**cbl-1 (Cystathionine Beta Lyase), Caenorhabditis elegans [O02215]**

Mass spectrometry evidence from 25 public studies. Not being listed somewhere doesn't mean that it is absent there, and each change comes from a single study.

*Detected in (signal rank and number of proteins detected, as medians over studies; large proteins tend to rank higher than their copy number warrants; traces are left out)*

* adult worm [rank 450 of 2100 (1 study)]
* whole body [rank 1000 of 4700 (7 studies, 520 to 1900)]
* gonad [rank 810 of 2500 (1 study)]
* dauer larva [rank 960 of 3100 (1 study)]
* larva [rank 1100 of 3300 (1 study)]
* whole organism [rank 1300 of 4100 (6 studies, 960 to 2000)]
* whole animal [rank 1700 of 4300 (5 studies, 310 to 2200)]
* young adult [rank 2100 of 5200 (2 studies, 1300 to 3000)]

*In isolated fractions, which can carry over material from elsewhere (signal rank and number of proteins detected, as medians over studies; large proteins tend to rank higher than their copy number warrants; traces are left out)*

* whole animal, insoluble fraction [rank 910 of 3900 (1 study)]

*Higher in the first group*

* single whole adult Caenorhabditis elegans worms; adult day 5 vs adult day 1: 4.2-fold (n=11)

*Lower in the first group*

* single whole adult Caenorhabditis elegans worms; adult day 10 vs adult day 5: 3.1-fold (n=10)
* whole L1 larvae of Caenorhabditis elegans (wild type N2); UV-B (60 mJ/cm2, 6 h) vs mock treatment: 1.6-fold (n=5)
* insoluble protein aggregates from Caenorhabditis elegans; day 6 vs day 0, wild type: 4.2-fold (n=3)
* whole Caenorhabditis elegans worms; ufd-3 mutant vs wild type: 1.8-fold (n=3)
* whole adult Caenorhabditis elegans worms fed E. coli HT115; ncl-1 RNAi vs control RNAi at adult day 6: 1.6-fold (n=5)
* whole adult Caenorhabditis elegans worms fed E. coli HT115; ncl-1 RNAi vs control RNAi at adult day 12: 1.7-fold (n=5)
* whole adult Caenorhabditis elegans worms fed E. coli HT115; adult day 12 vs adult day 2, both control RNAi: 1.8-fold (n=5)
* whole 4-day-old adult Caenorhabditis elegans EG1285 unc-47p::GFP GABAergic reporter worms; 200 µg/mL silica nanoparticles vs water mock control: 4.4-fold (n=6)

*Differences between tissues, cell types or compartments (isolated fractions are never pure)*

* Caenorhabditis elegans; gonad vs intestine, single-worm tissue: quantified only in gonad, 1 worm (n=6)
* Caenorhabditis elegans; gonad vs intestine: 7.9-fold higher (n=3)